Title: Equus caballus ACYP2, Acylphosphatase-2 [P00818]

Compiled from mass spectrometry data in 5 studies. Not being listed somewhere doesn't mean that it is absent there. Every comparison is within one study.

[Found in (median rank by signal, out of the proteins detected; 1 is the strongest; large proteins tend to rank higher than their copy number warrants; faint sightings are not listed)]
- left atrium; no. 460 of 3100 (3 studies, 460 to 620)
- left ventricle; no. 550 of 3600 (2 studies, 340 to 750)
- right ventricle; no. 700 of 4600 (1 study)
- right atrium; no. 690 of 3900 (2 studies, 440 to 950)
- superficial digital flexor tendon; no. 1100 of 4600 (1 study)
- deep digital flexor tendon; no. 1200 of 3900 (1 study)
- common digital extensor tendon; no. 1200 of 3800 (1 study)
- articular cartilage; no. 1700 of 3000 (1 study)